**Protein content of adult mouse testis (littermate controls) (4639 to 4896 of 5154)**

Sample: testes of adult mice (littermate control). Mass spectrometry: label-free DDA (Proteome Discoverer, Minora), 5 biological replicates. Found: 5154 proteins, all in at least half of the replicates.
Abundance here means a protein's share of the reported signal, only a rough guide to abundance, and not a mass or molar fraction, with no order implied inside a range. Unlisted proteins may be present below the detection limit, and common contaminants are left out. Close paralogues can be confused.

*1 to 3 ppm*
* Abcb10
* Abcb7
* Abcc1
* Abcd2
* Abhd17b
* Abracl
* Adam26a
* Alcam
* Alkbh7
* Als2
* Amfr
* Ank1
* Ankmy1
* Ankrd49
* Aox4
* Aqp1
* Arhgap12
* Arhgap19
* Armh3
* Azi2
* B9d1
* Birc2
* Braf
* Btnl10
* Bysl
* C2cd4c
* Cbfb
* Ccdc171
* Ccdc33
* Ccm2
* Cd47
* Cd55b
* Cdc14b
* Cdc20
* Cdk3
* Cenpe
* Cers6
* Cfap74
* Chp1
* Ckm
* Cks2
* Clcn3
* Cldn5
* Clip4
* Coa5
* Coro7
* Cox18
* Cpe
* Cpn1
* Crls1
* Cryzl1
* Ctdspl2
* Dbr1
* Ddx24
* Dennd10
* Dgat2
* Dguok
* Dhtkd1
* Dip2a
* Dmd
* Dnajc18
* Dnal4
* Dock1
* Dynlt3
* Efcab9
* Eid3
* Endod1
* Ethe1
* Evl
* Exosc1
* F10
* Fbxl7
* Fbxo4
* Fbxo42
* Fkbp10
* Fmo5
* Fnip1
* Ftmt
* Gab1
* Gab2
* Gatb
* Gatd1
* Gnb1l
* Gpx7
* Grk3
* Grn
* Gtf2h3
* H2-Q10
* Hace1
* Hexim1
* Hmces
* Hook3
* Hpcal4
* Hspa1b
* Htra4
* Hyi
* Ifi35
* Immp1l
* Impact
* Inava
* Ints14
* Ints5
* Irf3
* Isg20l2
* Jak1
* Kat6a
* Kdm3b
* Kifc1
* Klhdc3
* Lactb2
* Lama2
* Leng8
* Limch1
* Lipf
* Lkaaear1
* Lpin1
* Lrrc56
* Lsr
* Maco1
* Map2k6
* Map7d3
* Mbl1
* Mblac2
* Mboat2
* Mfn2
* Mier1
* Mrpl14
* Mrps11
* Mrps18a
* Mrps24
* Mrps25
* Mtpap
* Myadm
* Myh7
* Naa38
* Naf1
* Nek7
* Nisch
* Nsun4
* Nt5dc3
* Nudt15
* Otud6a
* Otud6b
* Ig alpha chain C region (P01878)
* P33monox
* Palld
* Papss2
* Parp12
* Paxbp1
* Pdcd11
* Pdia2
* Pdxp
* Phactr1
* Pip4k2a
* Pkd1l2
* Plekha8
* Plekhm2
* Pnpla8
* Polr3c
* Pomgnt1
* Ppm1f
* Ppp4r3b
* Pramel1
* Prkab2
* Prkcb
* Prkrip1
* Prxl2b
* Ptpn12
* Ptpn13
* Uncharacterized protein C17orf50 homolog (Q8C1R3)
* Uncharacterized protein C1orf198 homolog (Q8C3W1)
* UPF0415 protein C7orf25 homolog (Q91WD4)
* Protein Njmu-R1 (Q9CYI0)
* Rad17
* Rdh13
* Rfk
* Rgs22
* Rhag
* Rhbg
* Rhoc
* Ribc1
* Rictor
* Rnf146
* Rnf214
* Rnpc3
* Rogdi
* Rpf2
* Rufy1
* Scmh1
* Scrn3
* Septin4
* Serpina3g
* Sfxn2
* Sh2b1
* Shroom3
* Sipa1l3
* Slc39a10
* Slc44a1
* Slirp
* Smim23
* Smtn
* Smyd3
* Snapin
* Snx7
* Spata31f1b
* Spg21
* Spmip5
* Spmip9
* Sptb
* Sptlc2
* Srbd1
* Srcin1
* Stab1
* Stbd1
* Stxbp5
* Sun5
* Tex19.2
* Tex38
* Timm29
* Tmbim6
* Tmem126b
* Tmem135
* Tmem144
* Tmem231
* Tmem237
* Tmem258
* Tmem270
* Trappc2
* Trim14
* Trim37
* Trnau1ap
* Tsc1
* Ttc7b
* Tyro3
* Tyw1
* Ube2g2
* Ube3b
* Ubtf
* Uqcc5
* Uqcrh
* Utp14b
* Utp18
* Utp3
* Uxs1
* Vamp7
* Virma
* Vmp1
* Vps39
* Wbp4
* Wrnip1
* Zfand3
* Zfyve1
* Zfyve26
* Zgpat
* Zhx3
* Zmym4
* Znf346
* Znf800